# SLC44A1 (Choline transporter-like protein) in Macaca mulatta

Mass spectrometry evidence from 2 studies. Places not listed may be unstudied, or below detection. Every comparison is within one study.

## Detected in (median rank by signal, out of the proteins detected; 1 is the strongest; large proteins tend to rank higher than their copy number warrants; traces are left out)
hippocampus: rank 580 of 5800 (1 study)
hypothalamus: rank 710 of 6100 (1 study)
supramarginal gyrus: rank 1100 of 6200 (1 study)
primary visual cortex: rank 540 of 1200 (1 study)
superior temporal gyrus: rank 1300 of 6000 (1 study)
pituitary gland: rank 1500 of 7200 (1 study)
lung: rank 1600 of 6200 (1 study)
dorsolateral prefrontal cortex: rank 670 of 1100 (1 study)
cecum: rank 1700 of 6500 (1 study)
frontal pole: rank 1600 of 6000 (1 study)
stomach: rank 2100 of 6600 (1 study)
ileocecum: rank 2400 of 5300 (1 study)
kidney: rank 2700 of 5900 (1 study)
pancreas: rank 2800 of 5300 (1 study)
aortic arch: rank 2800 of 4800 (1 study)
skin of back: rank 2900 of 5300 (1 study)
carotid artery: rank 2900 of 4500 (1 study)
duodenum: rank 3400 of 5900 (1 study)
liver: rank 3400 of 4900 (1 study)
thyroid gland: rank 3400 of 5000 (1 study)
adrenal gland: rank 4300 of 7100 (1 study)
fallopian tube: rank 4300 of 6400 (1 study)

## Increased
aortic arch of female rhesus macaques | elderly (23-27 years) vs juvenile (3 years) | 2.7x (n=4)
aortic arch of female rhesus macaques | elderly (23-27 years) vs young adult (7-8 years) | 2.5x (n=4)